== PTPA – Serine/threonine-protein phosphatase 2A activator in Homo sapiens (entries 1 to 240 of 962) ==

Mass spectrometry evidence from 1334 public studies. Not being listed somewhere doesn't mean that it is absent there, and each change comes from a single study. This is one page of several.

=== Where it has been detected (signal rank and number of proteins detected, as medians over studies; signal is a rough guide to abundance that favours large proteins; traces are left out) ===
* iPSC-derived midbrain progenitor cells  #44 of 6700 (1 study)
* cultured adipocytes  #190 of 6000 (1 study)
* germinal vesicle oocytes  #280 of 6000 (1 study)
* 2-cell embryo  #290 of 6100 (1 study)
* dentate gyrus  #320 of 4900 (1 study)
* Huh-7 Lunet cells  #270 of 2700 (1 study)
* reticulocytes  #190 of 1200 (1 study)
* temporal cortex  #400 of 4800 (2 studies, 310 to 480)
* BT-474 cells  #440 of 5800 (4 studies, 240 to 540)
* middle temporal gyrus  #340 of 3200 (1 study)
* blastocyst  #460 of 5800 (1 study)
* sensorimotor cortex  #360 of 3200 (1 study)
* endometrium  #400 of 4000 (1 study)
* brainstem  #410 of 4000 (1 study)
* LNCaP AI cells  #560 of 6700 (1 study)
* red blood cells  #150 of 490 (7 studies, 65 to 270)
* testis  #430 of 3900 (2 studies, 170 to 700)
* blood  #220 of 950 (3 studies, 200 to 300)
* iPSC-derived astrocytes (Homo sapiens with JC polyomavirus)  #630 of 7600 (1 study)
* perirhinal cortex  #510 of 4900 (1 study)
* entorhinal cortex  #520 of 4800 (1 study)
* lens  #230 of 880 (2 studies, 210 to 240)
* CA1 region of hippocampus  #560 of 5300 (1 study)
* Merkel cell carcinoma xenograft tumor (Homo sapiens with Mus musculus)  #790 of 11000 (1 study)
* NB1 cells  #710 of 8300 (2 studies, 560 to 850)
* neural retina  #220 of 810 (1 study)
* medulla oblongata  #420 of 2900 (1 study)
* cerebral cortex  #580 of 5500 (5 studies, 560 to 630)
* brain  #560 of 4700 (5 studies, 240 to 720)
* HEK293 Flp-In cells  #770 of 8400 (1 study)
* parietal cortex  #520 of 3700 (1 study)
* PSN1 cells  #800 of 8900 (1 study)
* lymphoma cell lines  #820 of 9100 (1 study)
* temporal lobe  #530 of 3800 (1 study)
* SCaBER cells  #630 of 5400 (1 study)
* H460 cells  #710 of 6500 (1 study)
* frontal cortex  #520 of 3500 (6 studies, 460 to 1000)
* cholangiocytes  #770 of 7500 (1 study)
* EA.hy926 cells  #800 of 7900 (2 studies, 570 to 1000)
* stem cell-derived islets  #620 of 4700 (1 study)
* cerebellum  #550 of 3700 (5 studies, 470 to 1000)
* spleen  #520 of 3200 (1 study)
* occipital cortex  #560 of 3800 (1 study)
* platelets  #520 of 3100 (7 studies, 270 to 780)
* AMO-1 cells  #680 of 5300 (1 study)
* oocytes  #410 of 1900 (1 study)
* substantia nigra  #540 of 3200 (4 studies, 460 to 960)
* CD4+ T cells  #840 of 7700 (3 studies, 830 to 3900)
* LX-2 cells  #840 of 7300 (2 studies, 600 to 1100)
* hippocampal graft (Homo sapiens with Mus musculus)  #870 of 7600 (1 study)
* patient-derived tumoroids  #830 of 6600 (1 study)
* prefrontal cortex  #420 of 1600 (3 studies, 350 to 2000)
* H1299 cells  #880 of 7300 (3 studies, 540 to 1100)
* OV81.2 cells  #870 of 7200 (1 study)
* MCF7 cells  #670 of 4200 (33 studies, middle half 540 to 1000)
* bone marrow reticulocytes  #430 of 1700 (1 study)
* LGG275 astrocytoma cells  #760 of 5300 (1 study)
* amygdala  #430 of 1700 (1 study)
* hematopoietic stem cells  #610 of 3500 (1 study)
* T47D cells  #680 of 4300 (8 studies, middle half 520 to 800)
* glioma stem cells  #770 of 5300 (2 studies, 570 to 960)
* epidermis of skin equivalent  #640 of 3700 (1 study)
* HEK293A cells  #700 of 4400 (1 study)
* MFM223 and MDA-MB-231 cells  #880 of 6900 (1 study)
* olfactory bulb  #590 of 3000 (2 studies, 550 to 620)
* brain endothelial cells  #980 of 8500 (1 study)
* tear fluid  #560 of 2700 (6 studies, 490 to 700)
* SNU-C5 cells (Homo sapiens with Escherichia coli)  #1000 of 9100 (1 study)
* liver endothelial cells  #1000 of 8400 (1 study)
* retina  #700 of 4100 (2 studies, 440 to 950)
* gingival fibroblasts (Homo sapiens with Human alphaherpesvirus 1)  #790 of 5200 (1 study)
* lymph node perfusate  #420 of 1500 (1 study)
* HCC1937 cells  #700 of 4100 (1 study)
* iPSC-derived midbrain dopaminergic neurons  #900 of 6800 (2 studies, 810 to 990)
* kidney endothelial cells  #1000 of 8500 (1 study)
* circulating osteoprogenitor cells  #590 of 2900 (1 study)
* mobilized peripheral blood CD34+ cells  #1000 of 8300 (1 study)
* blood outgrowth endothelial cells  #1000 of 8300 (1 study)
* lung endothelial cells  #1000 of 8500 (1 study)
* anterior lens capsule  #820 of 5500 (1 study)
* midbrain organoids  #740 of 4400 (2 studies, 590 to 880)
* 1321N1 cells  #1200 of 11000 (1 study)
* hESC-derived organoids  #950 of 7200 (1 study)
* induced neurons  #900 of 6400 (5 studies, 370 to 2000)
* A2780 cells  #880 of 6100 (4 studies, 640 to 1500)
* mural thrombus  #470 of 1700 (1 study)
* articular chondrocytes  #960 of 7200 (1 study)
* pelvis bone marrow  #840 of 5500 (1 study)
* CD8+ T cell clones  #610 of 2800 (1 study)
* premotor cortex  #700 of 3700 (1 study)
* chronic lymphocytic leukemia cells  #710 of 3800 (3 studies, 680 to 1000)
* SNU-C5 cells  #1000 of 8000 (1 study)
* tumor interstitial fluid  #550 of 2200 (1 study)
* adrenal medulla  #580 of 2400 (1 study)
* iPSC-derived neural stem cells (Homo sapiens with Zika virus)  #450 of 1500 (1 study)
* SW1463 cells  #1100 of 8600 (1 study)
* prostate tumor xenograft  #460 of 1500 (1 study)
* cardiac endothelial cells  #1100 of 8400 (1 study)
* EGI-1 cells  #900 of 5800 (1 study)
* hippocampus  #760 of 4100 (4 studies, 520 to 1100)
* tonsil  #710 of 3600 (2 studies, 670 to 750)
* intestine  #600 of 2600 (1 study)
* AML blasts  #900 of 5800 (2 studies, 490 to 1300)
* iPSC-derived neurons  #980 of 6800 (6 studies, 440 to 1900)
* H1792 cells  #640 of 2900 (1 study)
* meningioma  #550 of 2100 (1 study)
* imBMEP-A cells  #710 of 3500 (1 study)
* blood neutrophils  #750 of 4000 (7 studies, 500 to 1300)
* teratoma  #700 of 3400 (1 study)
* microglia  #1000 of 7200 (1 study)
* MEG-01 cells  #1000 of 7300 (2 studies, 980 to 1100)
* H441 cells  #1100 of 7700 (2 studies, 890 to 1200)
* SaOS-2 cells  #1000 of 7000 (1 study)
* placenta  #540 of 2000 (2 studies, 420 to 670)
* Jurkat cells  #920 of 5600 (19 studies, middle half 820 to 1200)
* T-REx-293 cells  #1000 of 7100 (2 studies, 840 to 1200)
* VCaP cells  #980 of 6300 (2 studies, 940 to 1000)
* skull bone marrow  #820 of 4300 (1 study)
* PNT1A cells  #900 of 5300 (1 study)
* Flp-In 293 cells  #1100 of 7700 (1 study)
* Ewing sarcoma cells  #1100 of 7300 (1 study)
* GAMG cells  #1000 of 7000 (2 studies, 600 to 1500)
* drain fluid  #480 of 1500 (1 study)
* nasal secretions  #470 of 1400 (1 study)
* bone marrow mesenchymal progenitor cells  #740 of 3500 (1 study)
* iPSC-derived neural stem cells (Homo sapiens with Dengue virus)  #490 of 1500 (1 study)
* NIH:OVCAR-3 cells  #890 of 4900 (1 study)
* high-grade glioma  #860 of 4600 (1 study)
* NT2 cells  #1000 of 6100 (2 studies, 740 to 1200)
* endothelial colony forming cells  #1200 of 8300 (1 study)
* ocular surface  #510 of 1600 (1 study)
* A375R cells  #970 of 5600 (1 study)
* SK-BR-3 cells  #960 of 5600 (3 studies, 840 to 2400)
* iPSC-derived cardiomyocyte differentiation culture  #850 of 4400 (1 study)
* sperm  #750 of 3300 (8 studies, middle half 620 to 790)
* thrombus  #540 of 1800 (2 studies, 290 to 800)
* skin  #760 of 3400 (9 studies, middle half 680 to 850)
* dermal microvascular endothelial cells  #1100 of 6700 (2 studies, 470 to 1700)
* SK-OV-3 cells  #860 of 4400 (4 studies, 790 to 1700)
* trophectoderm-like cells  #1200 of 8600 (1 study)
* AC16 cells  #1100 of 6500 (2 studies, 1000 to 1100)
* adrenal gland  #1000 of 6300 (3 studies, 550 to 1300)
* BLM cells  #1200 of 7700 (1 study)
* HUVEC  #1100 of 6300 (6 studies, 870 to 1800)
* MCF7 and T47D cells  #1100 of 7400 (1 study)
* LPS141 cells  #1100 of 6600 (1 study)
* intestinal epithelial cell monolayers  #990 of 5500 (1 study)
* NT2-D1 cells  #930 of 4800 (1 study)
* vertebra  #1000 of 5700 (1 study)
* RKO cells  #970 of 5200 (9 studies, middle half 870 to 1100)
* cancer-associated fibroblasts  #1100 of 6700 (2 studies, 950 to 1300)
* A549 cells (Homo sapiens with Influenza A virus)  #1100 of 7100 (4 studies, 690 to 2700)
* OECM-1 cells  #1100 of 6700 (1 study)
* NCI-H2030 cells  #1000 of 5600 (2 studies, 690 to 1300)
* U-87 MG cells  #970 of 5200 (4 studies, 710 to 1200)
* SEM cells  #1200 of 8100 (1 study)
* upper respiratory tract swabs (Homo sapiens with Severe acute respiratory syndrome coronavirus 2)  #470 of 1200 (1 study)
* dermal interstitial fluid  #490 of 1300 (1 study)
* mitral valve  #740 of 3000 (1 study)
* lentoid bodies  #1300 of 8700 (1 study)
* leukemic stem/progenitor cells  #1200 of 7800 (1 study)
* BT-549 cells  #1000 of 5900 (4 studies, 870 to 2300)
* glioblastoma tumor  #770 of 3100 (1 study)
* Huh7 cells  #1200 of 7200 (11 studies, middle half 1100 to 2500)
* MOLM-13 cells  #1000 of 5800 (3 studies, 580 to 1900)
* KM12SM cells  #1100 of 6700 (1 study)
* leukocytes  #410 of 880 (1 study)
* OPM-2 cells  #1200 of 8100 (1 study)
* liver metastasis  #1200 of 7000 (1 study)
* LS180 cells  #1400 of 11000 (1 study)
* pancreatic neuroendocrine neoplasm  #1200 of 7000 (1 study)
* neural progenitor cells  #1100 of 5700 (5 studies, 460 to 1300)
* neural stem cells  #1300 of 8400 (2 studies, 890 to 1700)
* medulloblastoma tumor  #1300 of 8300 (1 study)
* aortic endothelial cells  #1100 of 6100 (2 studies, 990 to 1200)
* pancreatic cancer cells  #1200 of 7000 (2 studies, 490 to 1900)
* telencephalic organoids  #1100 of 5900 (1 study)
* Panc 10.05 cells  #1000 of 5500 (1 study)
* cortical organoids  #980 of 4900 (4 studies, 600 to 1300)
* aortic valve  #870 of 3800 (1 study)
* K562 cells  #1100 of 5900 (22 studies, middle half 850 to 1700)
* peripheral blood mononuclear cells  #1100 of 5900 (5 studies, 630 to 2000)
* pelvis  #1000 of 5400 (1 study)
* adipose tissue mast cells  #780 of 3000 (1 study)
* CD34+ hematopoietic stem/progenitor cells  #1200 of 7000 (1 study)
* IMR-90 cells  #1200 of 7500 (1 study)
* OE19 cells  #810 of 3200 (1 study)
* pancreatic β-like cell spheroids  #700 of 2400 (1 study)
* vertebra bone marrow  #1100 of 5400 (1 study)
* induced pluripotent stem cells  #1200 of 7000 (18 studies, middle half 1000 to 1800)
* exocrine pancreas  #1100 of 5800 (2 studies, 960 to 1200)
* cerebral organoids  #1100 of 6100 (7 studies, 670 to 1900)
* NCI-H1975 cells  #1100 of 5500 (2 studies, 850 to 1300)
* placenta barrier model  #1200 of 7000 (1 study)
* SKOV3-IP1 cells  #1200 of 6300 (1 study)
* cerebellar cortex  #560 of 1500 (1 study)
* urinary bladder  #810 of 3100 (2 studies, 800 to 820)
* bronchoalveolar lavage fluid  #830 of 3200 (2 studies, 450 to 1200)
* WPMY-1 cells  #810 of 3100 (1 study)
* appendix  #660 of 2000 (1 study)
* meninges  #770 of 2800 (2 studies, 750 to 800)
* glioblastoma  #860 of 3400 (6 studies, 360 to 1700)
* CD8+ T cells  #750 of 2600 (3 studies, 740 to 830)
* ovarian tumor  #1300 of 7300 (3 studies, 1200 to 1800)
* aortic smooth muscle cells  #1100 of 5300 (1 study)
* intervertebral disc  #550 of 1400 (1 study)
* organotypic epidermis  #1200 of 6700 (1 study)
* MRC-5 cells (Homo sapiens with Simian adenovirus Y25 with Severe acute respiratory syndrome coronavirus 2)  #1100 of 5900 (1 study)
* synovial fibroblasts  #1100 of 6000 (1 study)
* T-ALL cells  #1300 of 7500 (1 study)
* T cells  #910 of 3700 (7 studies, 760 to 2200)
* 22Rv1 cells  #1100 of 5100 (7 studies, 680 to 1600)
* BT-20 cells  #1200 of 6000 (2 studies, 750 to 1500)
* ES-2 cells  #1000 of 4800 (1 study)
* LNCaP cells  #1000 of 5000 (8 studies, middle half 900 to 1200)
* MIA PaCa-2 cells  #1100 of 5100 (13 studies, middle half 900 to 1100)
* monocyte-derived mature dendritic cells (Homo sapiens with Human alphaherpesvirus 1)  #930 of 3900 (1 study)
* macrophages  #890 of 3600 (2 studies, 690 to 1100)
* MDA-MB-231-LM2 cells  #1100 of 5600 (1 study)
* KURAMOCHI cells  #1100 of 5100 (1 study)
* iPSC-derived neural stem cells  #580 of 1500 (1 study)
* MCF7-TR cells  #840 of 3100 (1 study)
* Hs 578T cells  #1100 of 5500 (1 study)
* 1BR3-hTERT cells  #1300 of 7400 (1 study)
* UMRC-2 cells  #740 of 2400 (1 study)
* thyroid gland  #960 of 4100 (2 studies, 800 to 1100)
* prostate cancer organoids  #1300 of 7100 (1 study)
* differentiated neurons  #860 of 3200 (1 study)
* nasal epithelium ALI culture  #990 of 4300 (1 study)
* SK-MEL-147 cells  #1300 of 8000 (1 study)
* stem cell-derived cardiomyocyte aggregates  #950 of 4000 (1 study)
* SH-SY5Y cells  #1300 of 7300 (14 studies, middle half 1000 to 1400)
* colon submucosa/wall  #830 of 3000 (1 study)
* motor cortex  #840 of 3000 (1 study)
* LS174T cells  #1000 of 4700 (2 studies, 610 to 1500)
* bone marrow  #950 of 3800 (2 studies, 950 to 960)
* white matter  #680 of 2000 (6 studies, 440 to 1000)
* SW620 cells  #1200 of 6500 (5 studies, 970 to 1700)
* kidney tubulointerstitium  #1300 of 6800 (1 study)
* HT-29 cells  #1300 of 7500 (5 studies, 860 to 2800)